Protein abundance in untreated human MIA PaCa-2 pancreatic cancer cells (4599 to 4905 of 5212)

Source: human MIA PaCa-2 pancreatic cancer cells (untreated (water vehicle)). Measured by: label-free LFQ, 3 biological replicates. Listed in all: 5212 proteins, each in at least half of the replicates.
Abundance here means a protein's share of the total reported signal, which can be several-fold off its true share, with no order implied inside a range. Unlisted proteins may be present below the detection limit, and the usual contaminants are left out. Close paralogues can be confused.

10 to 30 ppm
ABCC2 [Q92887]; ABHD16A [O95870]; ACADS [P16219]; ACTR8 [Q9H981]; ADAM15 [Q13444]; ADARB1 [P78563]; ADO [Q96SZ5]; AGAP3 [Q96P47]; AGFG2 [O95081]; AHCYL2 [Q96HN2]; AKAP13 [Q12802]; AKTIP [Q9H8T0]; ALAD [P13716]; AMDHD2 [Q9Y303]; ANAPC11 [Q9NYG5]; ANKMY2 [Q8IV38]; AP4E1 [Q9UPM8].
APTX [Q7Z2E3]; ARFGEF1 [Q9Y6D6]; ARMH3 [Q5T2E6]; ARNT [P27540]; ATG13 [O75143]; ATG2B [Q96BY7]; ATXN3 [P54252]; B3GAT3 [O94766]; BAD [Q92934]; BAK1 [Q16611]; BCAM [P50895]; BCAS3 [Q9H6U6]; BECN1 [Q14457]; BPGM [P07738]; BPTF [Q12830]; BRAP [Q7Z569]; BRF1 [Q92994].
C2orf49 [Q9BVC5]; C7orf25 [Q9BPX7]; CAPN7 [Q9Y6W3]; CARNMT1 [Q8N4J0]; CCDC9 [Q9Y3X0]; CCNL1 [Q9UK58]; CCNY [Q8ND76]; CDC26 [Q8NHZ8]; CDR2L [Q86X02]; CENPC [Q03188]; CEP78 [Q5JTW2]; CHMP2B [Q9UQN3]; CHST14 [Q8NCH0]; CLASRP [Q8N2M8]; COG8 [Q96MW5]; CREBBP [Q92793]; CSRP2 [Q16527].
CTSH [P09668]; CTU1 [Q7Z7A3]; CWC25 [Q9NXE8]; CYLD [Q9NQC7]; DAGLB [Q8NCG7]; DCAKD [Q8WVC6]; DCTN5 [Q9BTE1]; DDHD2 [O94830]; DDX59 [Q5T1V6]; DENND4C [Q5VZ89]; DHRS1 [Q96LJ7]; DMAP1 [Q9NPF5]; DNAH3 [Q8TD57]; DNAJC15 [Q9Y5T4]; DSG2 [Q14126]; DVL2 [O14641]; EDRF1 [Q3B7T1].
EFNB1 [P98172]; EGFL7 [Q9UHF1]; EML3 [Q32P44]; ENTPD6 [O75354]; ERLEC1 [Q96DZ1]; EXD2 [Q9NVH0]; FAM83H [Q6ZRV2]; FASTKD3 [Q14CZ7]; FBXL12 [Q9NXK8]; FBXL6 [Q8N531]; FCHO2 [Q0JRZ9]; FER [P16591]; FHL3 [Q13643]; FOSL2 [P15408]; FOXJ3 [Q9UPW0]; FPGS [Q05932]; GALNS [P34059].
GALNT1 [Q10472]; GCC2 [Q8IWJ2]; GDE1 [Q9NZC3]; GID4 [Q8IVV7]; GMNN [O75496]; GNPDA2 [Q8TDQ7]; GPATCH1 [Q9BRR8]; GPR89B/GPR89A [P0CG08]; GRAMD2B [Q96HH9]; GRK2 [P25098]; GSTT1 [P30711]; GTSE1 [Q9NYZ3]; HEATR5A [Q86XA9]; HEATR6 [Q6AI08]; HLCS [P50747]; HPS3 [Q969F9]; HSCB [Q8IWL3].
IAH1 [Q2TAA2]; ID1 [P41134]; INPP1 [P49441]; INTS12 [Q96CB8]; INTS8 [Q75QN2]; ISCA2 [Q86U28]; ISG20L2 [Q9H9L3]; ITGB4 [P16144]; JAM3 [Q9BX67]; JMJD4 [Q9H9V9]; JUN [P05412]; KATNA1 [O75449]; KBTBD2 [Q8IY47]; KCNN4 [O15554]; KIAA1191 [Q96A73]; KIAA1671 [Q9BY89]; KIN [O60870].
KLHDC4 [Q8TBB5]; KMT2A [Q03164]; LAMC1 [P11047]; LARP6 [Q9BRS8]; LCMT2 [O60294]; LDAH [Q9H6V9]; LRRC42 [Q9Y546]; LRRC8E [Q6NSJ5]; MAN1A2 [O60476]; MAPK8 [P45983]; MAPRE3 [Q9UPY8]; MCL1 [Q07820]; MCUB [Q9NWR8]; MED12 [Q93074]; MED24 [O75448]; MELTF [P08582]; METTL14 [Q9HCE5].
METTL17 [Q9H7H0]; MICU2 [Q8IYU8]; MINDY3 [Q9H8M7]; MOB2 [Q70IA6]; MOCS3 [O95396]; MON1B [Q7L1V2]; MRPS12 [O15235]; MTG1 [Q9BT17]; MYL6B [P14649]; NAGA [P17050]; NAT14 [Q8WUY8]; NBN [O60934]; NCAPD3 [P42695]; NCKIPSD [Q9NZQ3]; NEDD1 [Q8NHV4]; NF1 [P21359]; NFIX [Q14938].
NFXL1 [Q6ZNB6]; NFYC [Q13952]; NOMO2/NOMO3 [Q5JPE7]; NOTCH1 [P46531]; NSD2 [O96028]; NSMAF [Q92636]; NSMCE2 [Q96MF7]; NT5C [Q8TCD5]; NT5C3A [Q9H0P0]; NUDT2 [P50583]; NUP42 [O15504]; NXN [Q6DKJ4]; OASL [Q15646]; OPLAH [O14841]; OSTF1 [Q92882]; OXSM [Q9NWU1]; PAK1 [Q13153].
PARP2 [Q9UGN5]; PARVB [Q9HBI1]; PCF11 [O94913]; PDP1 [Q9P0J1]; PFKFB3 [Q16875]; PHAF1 [Q9BSU1]; PHC3 [Q8NDX5]; PHF23 [Q9BUL5]; PHYH [O14832]; PJA2 [O43164]; POLB [P06746]; POLE2 [P56282]; POLG [P54098]; POLR3A [O14802]; POMK [Q9H5K3]; POU2F1/POU2F3/POU2F2 [P14859]; PRKCD [Q05655].
PRKD2 [Q9BZL6]; PROCR [Q9UNN8]; PRTFDC1 [Q9NRG1]; PSMB8 [P28062]; PSRC1 [Q6PGN9]; PTOV1 [Q86YD1]; PTRH1 [Q86Y79]; PYGO2 [Q9BRQ0]; QSER1 [Q2KHR3]; RAB39A [Q14964]; RABAC1 [Q9UI14]; RABGAP1L [Q5R372]; RAD18 [Q9NS91]; RAD51 [Q06609]; RAD51C [O43502]; RALGAPB [Q86X10]; RBM15B [Q8NDT2].
RBM7 [Q9Y580]; RCBTB1 [Q8NDN9]; RHOT1 [Q8IXI2]; RHPN2 [Q8IUC4]; RING1 [Q06587]; RMND1 [Q9NWS8]; RNF13 [O43567]; RPL22L1 [Q6P5R6]; RPP25L [Q8N5L8]; RUNX1 [Q01196]; RXRA [P19793]; RXRB [P28702]; SACS [Q9NZJ4]; SAMD1 [Q6SPF0]; SFXN4 [Q6P4A7]; SGTB [Q96EQ0]; SKA3 [Q8IX90].
SLC12A2 [P55011]; SLC19A1 [P41440]; SLC2A6 [Q9UGQ3]; SLC44A1 [Q8WWI5]; SMAD1 [Q15797]; SMARCD1 [Q96GM5]; SMG7 [Q92540]; SMYD2 [Q9NRG4]; SNIP1 [Q8TAD8]; SNX24 [Q9Y343]; SOS1 [Q07889]; SPDL1 [Q96EA4]; SPRYD4 [Q8WW59]; SRBD1 [Q8N5C6]; STEEP1 [Q9H5V9]; STK17A [Q9UEE5]; STK3 [Q13188].
STRADA [Q7RTN6]; SUOX [P51687]; SUV39H1 [O43463]; SYNGR1 [O43759]; SYNJ1 [O43426]; SYNJ2BP [P57105]; TAF4 [O00268]; TAGLN [Q01995]; TANC1 [Q9C0D5]; TARBP2 [Q15633]; TBC1D24 [Q9ULP9]; TBP/TBPL2 [P20226]; TDRKH [Q9Y2W6]; TFDP1 [Q14186]; TGFBRAP1 [Q8WUH2]; THAP11 [Q96EK4]; TMEM223 [A0PJW6].
TMEM259 [Q4ZIN3]; TMTC3 [Q6ZXV5]; TNIP1 [Q15025]; TOPBP1 [Q92547]; TOR3A [Q9H497]; TOR4A [Q9NXH8]; TRADD [Q15628]; TRAPPC10 [P48553]; TRIM11 [Q96F44]; TRUB2 [O95900]; TTPAL [Q9BTX7]; TUBGCP3 [Q96CW5]; TYK2 [P29597]; TYW1/TYW1B [Q9NV66]; UBA52/UBB/UBC [P62987]; UBAC2 [Q8NBM4]; UBE2F [Q969M7].
UBTD2/UBTD1 [Q8WUN7]; UEVLD [Q8IX04]; UNK [Q9C0B0]; URGCP [Q8TCY9]; UTP23 [Q9BRU9]; UXS1 [Q8NBZ7]; VARS2 [Q5ST30]; VGF [O15240]; VGLL4 [Q14135]; VPS37A [Q8NEZ2]; VPS51 [Q9UID3]; VWA8 [A3KMH1]; WARS2 [Q9UGM6]; WDCP [Q9H6R7]; WDR20 [Q8TBZ3]; WDR41 [Q9HAD4]; WDR48 [Q8TAF3].
WDR81 [Q562E7]; WDR91 [A4D1P6]; WNK2 [Q9Y3S1]; XXYLT1 [Q8NBI6]; YY1AP1/GON4L [Q9H869]; ZC3H7A [Q8IWR0]; ZC3H7B [Q9UGR2]; ZDHHC5 [Q9C0B5]; ZFAND1 [Q8TCF1]; ZMIZ2 [Q8NF64]; ZMYND8 [Q9ULU4]; ZNF143 [P52747]; ZNF280C [Q8ND82]; ZNF384 [Q8TF68]; ZNF511 [Q8NB15]; ZNF512B [Q96KM6]; ZNF773 [Q6PK81].
ZNFX1 [Q9P2E3].